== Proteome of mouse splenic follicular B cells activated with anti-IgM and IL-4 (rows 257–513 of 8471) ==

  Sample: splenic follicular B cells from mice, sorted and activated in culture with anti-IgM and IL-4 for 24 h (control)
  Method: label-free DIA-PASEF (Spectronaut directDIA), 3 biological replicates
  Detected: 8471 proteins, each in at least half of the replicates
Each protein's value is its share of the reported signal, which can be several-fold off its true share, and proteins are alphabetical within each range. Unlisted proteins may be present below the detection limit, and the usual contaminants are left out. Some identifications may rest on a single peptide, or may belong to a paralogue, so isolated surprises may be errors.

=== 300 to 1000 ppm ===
symbol,name
Aars1,"Alanine--tRNA ligase, cytoplasmic"
Acadl,"Long-chain specific acyl-CoA dehydrogenase, mitochondrial"
Acat1,"Acetyl-CoA acetyltransferase, mitochondrial"
Acin1,Apoptotic chromatin condensation inducer in the nucleus
Aldh9a1,4-trimethylaminobutyraldehyde dehydrogenase
Anp32b,Acidic leucine-rich nuclear phosphoprotein 32 family member B
Anxa5,Annexin A5
Ap1b1,AP-1 complex subunit beta-1
Api5,Apoptosis inhibitor 5
Arhgap1,Rho GTPase-activating protein 1
Arhgap17,Rho GTPase-activating protein 17
Arhgef1,Rho guanine nucleotide exchange factor 1
Arpc4,Actin-related protein 2/3 complex subunit 4
Atp1a1,Sodium/potassium-transporting ATPase subunit alpha-1
Atp2a3,Sarcoplasmic/endoplasmic reticulum calcium ATPase 3
Atp5mf,"ATP synthase F(0) complex subunit f, mitochondrial"
Atp5pd,"ATP synthase peripheral stalk subunit d, mitochondrial"
Atp5po,"ATP synthase peripheral stalk subunit OSCP, mitochondrial"
Calm1/Calm2/Calm3,Calmodulin-1
Cand1,Cullin-associated NEDD8-dissociated protein 1
Capn1,Calpain-1 catalytic subunit
Capza2,F-actin-capping protein subunit alpha-2
Cbx3,Chromobox protein homolog 3
Cct4,T-complex protein 1 subunit delta
Cct6a,T-complex protein 1 subunit zeta
Cd180,CD180 antigen
Cdc42,Cell division control protein 42 homolog
Chd4,Chromodomain-helicase-DNA-binding protein 4
Cnbp,CCHC-type zinc finger nucleic acid binding protein
Cndp2,Cytosolic non-specific dipeptidase
Cnn2,Calponin-2
Cnot1,CCR4-NOT transcription complex subunit 1
Copb2,Coatomer subunit beta'
Coro7,Coronin-7
Cox4i1,"Cytochrome c oxidase subunit 4 isoform 1, mitochondrial"
Cstf2,Cleavage stimulation factor subunit 2
Cyrib,CYFIP-related Rac1 interactor B
Dazap1,DAZ-associated protein 1
Ddx1,ATP-dependent RNA helicase DDX1
Ddx6,Probable ATP-dependent RNA helicase DDX6
Dek,Protein DEK
Dhx15,ATP-dependent RNA helicase DHX15
Dkc1,H/ACA ribonucleoprotein complex subunit DKC1
Dld,"Dihydrolipoyl dehydrogenase, mitochondrial"
Dnm2,Dynamin-2
Dock8,Dedicator of cytokinesis protein 8
Dpysl2,Dihydropyrimidinase-related protein 2
Eif1,Eukaryotic translation initiation factor 1
Eif2s3y,"Eukaryotic translation initiation factor 2 subunit 3, Y-linked"
Eif3b,Eukaryotic translation initiation factor 3 subunit B
Eif3c,Eukaryotic translation initiation factor 3 subunit C
Eif3d,Eukaryotic translation initiation factor 3 subunit D
Eif3f,Eukaryotic translation initiation factor 3 subunit F
Eif3l,Eukaryotic translation initiation factor 3 subunit L
Eif4a3,Eukaryotic initiation factor 4A-III
Eif4g1,Eukaryotic translation initiation factor 4 gamma 1
Elavl1,ELAV-like protein 1
Ephx1,Epoxide hydrolase 1
Erap1,Endoplasmic reticulum aminopeptidase 1
Erp29,Endoplasmic reticulum resident protein 29
Etfa,"Electron transfer flavoprotein subunit alpha, mitochondrial"
Fau,Ubiquitin-like FUBI-ribosomal protein eS30 fusion protein
Fbl,rRNA 2'-O-methyltransferase fibrillarin
Fermt3,Fermitin family homolog 3
Fkbp4,Peptidyl-prolyl cis-trans isomerase FKBP4
Fmnl1,Formin-like protein 1
Fubp1,Far upstream element-binding protein 1
Fus,RNA-binding protein FUS
G3bp1,Ras GTPase-activating protein-binding protein 1
G6pdx,Glucose-6-phosphate 1-dehydrogenase X
Ganab,Neutral alpha-glucosidase AB
Gars1,Glycine--tRNA ligase
Glud1,"Glutamate dehydrogenase 1, mitochondrial"
Gnai2,Guanine nucleotide-binding protein G(i) subunit alpha-2
Gnb1,Guanine nucleotide-binding protein G(I)/G(S)/G(T) subunit beta-1
Got1,"Aspartate aminotransferase, cytoplasmic"
Gpd1l,Glycerol-3-phosphate dehydrogenase 1-like protein
Gpd2,"Glycerol-3-phosphate dehydrogenase, mitochondrial"
Grb2,Growth factor receptor-bound protein 2
Gstp1,Glutathione S-transferase P 1
Gvin1,Interferon-induced very large GTPase 1
H2-Eb1,"H-2 class II histocompatibility antigen, E-B beta chain"
H2ac21,Histone H2A type 2-B
H3-5/H3-3a,Histone H3.3C
Hadhb,"Trifunctional enzyme subunit beta, mitochondrial"
Hdac1,Histone deacetylase 1
Hmgb3,High mobility group protein B3
Hnrnpc,Heterogeneous nuclear ribonucleoproteins C1/C2
Hnrnpdl,Heterogeneous nuclear ribonucleoprotein D-like
Hnrnpr,Q3U8RRM domain-containing protein
Hp1bp3,Heterochromatin protein 1-binding protein 3
Hprt1,Hypoxanthine-guanine phosphoribosyltransferase
Hsph1,Heat shock protein 105 kDa
Hyou1,Hypoxia up-regulated protein 1
Iars1,"Isoleucine--tRNA ligase, cytoplasmic"
Il16,Pro-interleukin-16
Immt,MICOS complex subunit Mic60
Impdh2,Inosine-5'-monophosphate dehydrogenase 2
Lars1,"Leucine--tRNA ligase, cytoplasmic"
Lmnb2,Lamin-B2
Lnpep,Leucyl-cystinyl aminopeptidase
Lsp1,Lymphocyte-specific protein 1
Lyn,Tyrosine-protein kinase Lyn
Mars1,"Methionine--tRNA ligase, cytoplasmic"
Mdn1,A2Midasin
Ms4a1,B-lymphocyte antigen CD20
Mthfd1,"C-1-tetrahydrofolate synthase, cytoplasmic"
Mthfd1l,"Monofunctional C1-tetrahydrofolate synthase, mitochondrial"
Myl12b,Myosin regulatory light chain 12B
Myo1c,Unconventional myosin-Ic
Myo1e,Unconventional myosin-Ie
Myo1g,Unconventional myosin-Ig
Naca,"Nascent polypeptide-associated complex subunit alpha, muscle-specific form"
Nars1,"Asparagine--tRNA ligase, cytoplasmic"
Nckap1l,Nck-associated protein 1-like
Ndufs1,"NADH-ubiquinone oxidoreductase 75 kDa subunit, mitochondrial"
Nfkb1,Nuclear factor NF-kappa-B p105 subunit
Nme1,Nucleoside diphosphate kinase A
Nono,Non-POU domain-containing octamer-binding protein
Nsun2,RNA cytosine C(5)-methyltransferase NSUN2
Numa1,Nuclear mitotic apparatus protein 1
Nup205,B9Nucleoporin 205
Nup210,Nuclear pore membrane glycoprotein 210
Oat,"Ornithine aminotransferase, mitochondrial"
Pafah1b1,Platelet-activating factor acetylhydrolase IB subunit beta
Paics,Bifunctional phosphoribosylaminoimidazole carboxylase/phosphoribosylaminoimidazole succinocarboxamide synthetase
Pak2,Serine/threonine-protein kinase PAK 2
Park7,Parkinson disease protein 7 homolog
Pcna,Proliferating cell nuclear antigen
Pds5a,Sister chromatid cohesion protein PDS5 homolog A
Pfas,Phosphoribosylformylglycinamidine synthase
Pfkl,"ATP-dependent 6-phosphofructokinase, liver type"
Pgam1,Phosphoglycerate mutase 1
Pgd,"6-phosphogluconate dehydrogenase, decarboxylating"
Pgls,6-phosphogluconolactonase
Phgdh,D-3-phosphoglycerate dehydrogenase
Polr2a,DNA-directed RNA polymerase II subunit RPB1
Ppa1,Inorganic pyrophosphatase
Ppib,Peptidyl-prolyl cis-trans isomerase B
Ppp2cb,Serine/threonine-protein phosphatase 2A catalytic subunit beta isoform
Prdx2,Peroxiredoxin-2
Prdx3,"Thioredoxin-dependent peroxide reductase, mitochondrial"
Prdx5,"Peroxiredoxin-5, mitochondrial"
Prep,Prolyl endopeptidase
Prkcb,Protein kinase C beta type
Prmt1,Protein arginine N-methyltransferase 1
Prpf19,Pre-mRNA-processing factor 19
Psma3,Proteasome subunit alpha type-3
Psma4,Proteasome subunit alpha type-4
Psma7,Proteasome subunit alpha type-7
Psmb1,Proteasome subunit beta type-1
Psmb2,Proteasome subunit beta type-2
Psmc1,26S proteasome regulatory subunit 4
Psmc2,26S proteasome regulatory subunit 7
Psmc3,26S proteasome regulatory subunit 6A
Psmc5,26S proteasome regulatory subunit 8
Psmc6,26S proteasome regulatory subunit 10B
Psmd1,26S proteasome non-ATPase regulatory subunit 1
Psmd11,26S proteasome non-ATPase regulatory subunit 11
Psmd3,26S proteasome non-ATPase regulatory subunit 3
Psmd6,26S proteasome non-ATPase regulatory subunit 6
Psme3,Proteasome activator complex subunit 3
Ptbp3,Polypyrimidine tract-binding protein 3
Ptges3,Prostaglandin E synthase 3
Ptk2b,Protein-tyrosine kinase 2-beta
Pyhin1,Pyrin and HIN domain-containing protein 1
Qars1,Glutamine--tRNA ligase
Rac2,Ras-related C3 botulinum toxin substrate 2
Ranbp2,E3 SUMO-protein ligase RanBP2
Rbbp7,Histone-binding protein RBBP7
Rbm14,RNA-binding protein 14
Rbm39,RNA-binding protein 39
Rbmxl1,"RNA binding motif protein, X-linked-like-1"
Rel,Proto-oncogene c-Rel
Rpia,Ribose-5-phosphate isomerase
Rpl10,Large ribosomal subunit protein uL16
Rpl10a,Large ribosomal subunit protein uL1
Rpl12,Large ribosomal subunit protein uL11
Rpl17,Large ribosomal subunit protein uL22
Rpl18,Large ribosomal subunit protein eL18
Rpl18a,Large ribosomal subunit protein eL20
Rpl22,Large ribosomal subunit protein eL22
Rpl23,Large ribosomal subunit protein uL14
Rpl23a,Large ribosomal subunit protein uL23
Rpl27,Large ribosomal subunit protein eL27
Rpl27a,Large ribosomal subunit protein uL15
Rpl36,Large ribosomal subunit protein eL36
Rpl9,Large ribosomal subunit protein uL6
Rplp1,Large ribosomal subunit protein P1
Rpn1,Dolichyl-diphosphooligosaccharide--protein glycosyltransferase subunit 1
Rps11,Small ribosomal subunit protein uS17
Rps15a,Small ribosomal subunit protein uS8
Rps16,Small ribosomal subunit protein uS9
Rps19,Small ribosomal subunit protein eS19
Rps21,Small ribosomal subunit protein eS21
Rps25,Small ribosomal subunit protein eS25
Rps9,Small ribosomal subunit protein uS4
Rtcb,RNA-splicing ligase RtcB homolog
Ruvbl1,RuvB-like 1
Ruvbl2,RuvB-like 2
Sarnp,SAP domain-containing ribonucleoprotein
Sars1,"Serine--tRNA ligase, cytoplasmic"
Sdha,"Succinate dehydrogenase [ubiquinone] flavoprotein subunit, mitochondrial"
Sec23b,Protein transport protein Sec23B
Septin1,Septin-1
Septin7,Septin-7
Set,Protein SET
Sf3a1,Splicing factor 3A subunit 1
Sf3b2,Splicing factor 3B subunit 2
Sh3bgrl3,SH3 domain-binding glutamic acid-rich-like protein 3
Shmt2,"Serine hydroxymethyltransferase, mitochondrial"
Slc25a12,"Electrogenic aspartate/glutamate antiporter SLC25A12, mitochondrial"
Smarca5,SWI/SNF-related matrix-associated actin-dependent regulator of chromatin subfamily A member 5
Smc1a,Structural maintenance of chromosomes protein 1A
Smchd1,Structural maintenance of chromosomes flexible hinge domain-containing protein 1
Snrpd2,Small nuclear ribonucleoprotein Sm D2
Snrpd3,Small nuclear ribonucleoprotein Sm D3
Snrpe,Small nuclear ribonucleoprotein E
Snu13,NHP2-like protein 1
Snx5,Sorting nexin-5
Sp100,Nuclear autoantigen Sp-100
Sp110,Sp110 nuclear body protein
Srrm2,Serine/arginine repetitive matrix protein 2
Srsf1,Serine/arginine-rich splicing factor 1
Srsf7,Serine/arginine-rich splicing factor 7
Ssb,Lupus La protein homolog
Ssrp1,FACT complex subunit SSRP1
Stat3,Signal transducer and activator of transcription 3
Stat5a,Signal transducer and activator of transcription 5A
Sub1,Activated RNA polymerase II transcriptional coactivator p15
Syk,Tyrosine-protein kinase SYK
Syncrip,Heterogeneous nuclear ribonucleoprotein Q
Taldo1,Transaldolase
Tardbp,TAR DNA-binding protein 43
Tars1,"Threonine--tRNA ligase 1, cytoplasmic"
Tcof1,Treacle protein
Tmpo,"Lamina-associated polypeptide 2, isoforms beta/delta/epsilon/gamma"
Tpp2,Tripeptidyl-peptidase 2
Tpt1,Translationally-controlled tumor protein
Tubb2a,Tubulin beta-2A chain
Txn,Thioredoxin
Ube2i,SUMO-conjugating enzyme UBC9
Ube2n,Ubiquitin-conjugating enzyme E2 N
Ubr4,E3 ubiquitin-protein ligase UBR4
Uggt1,UDP-glucose:glycoprotein glucosyltransferase 1
Uqcrc1,"Cytochrome b-c1 complex subunit 1, mitochondrial"
Uqcrc2,"Cytochrome b-c1 complex subunit 2, mitochondrial"
Usp39,Ubiquitin carboxyl-terminal hydrolase 39
Usp5,Ubiquitin carboxyl-terminal hydrolase 5
Usp7,Ubiquitin carboxyl-terminal hydrolase 7
Vasp,Vasodilator-stimulated phosphoprotein
Vav1,Proto-oncogene vav
Vdac1,Non-selective voltage-gated ion channel VDAC1
Vdac2,Non-selective voltage-gated ion channel VDAC2
Vdac3,Non-selective voltage-gated ion channel VDAC3
Wars1,"Tryptophan--tRNA ligase, cytoplasmic"
Ywhaq,14-3-3 protein theta